# At5g44720 – (thale cress) hypothetical protein in Arabidopsis thaliana

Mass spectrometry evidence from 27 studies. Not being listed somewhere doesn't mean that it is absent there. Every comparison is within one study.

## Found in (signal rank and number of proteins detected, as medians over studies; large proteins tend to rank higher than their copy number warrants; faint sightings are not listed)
* dry seed — #550 of 2800 (1 study)
* leaf epidermis (Arabidopsis thaliana with Fusarium graminearum) — #760 of 3600 (1 study)
* root — #1100 of 7100 (4 studies, 720 to 1500)
* leaf epidermis — #950 of 3700 (1 study)
* whole plant — #1100 of 4300 (3 studies, 840 to 2400)
* seed — #600 of 1000 (1 study)
* shoot — #1500 of 6000 (3 studies, 1100 to 1900)
* seedling — #1400 of 4900 (8 studies, middle half 1100 to 1800)
* leaf — #1300 of 3000 (7 studies, 190 to 2200)
* cell suspension culture — #2100 of 4800 (1 study)
* rosette — #1800 of 3100 (2 studies, 1700 to 1900)

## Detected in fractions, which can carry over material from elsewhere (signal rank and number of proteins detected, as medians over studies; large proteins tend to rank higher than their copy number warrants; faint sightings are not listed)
* hypocotyl, cytosol — #740 of 2900 (1 study)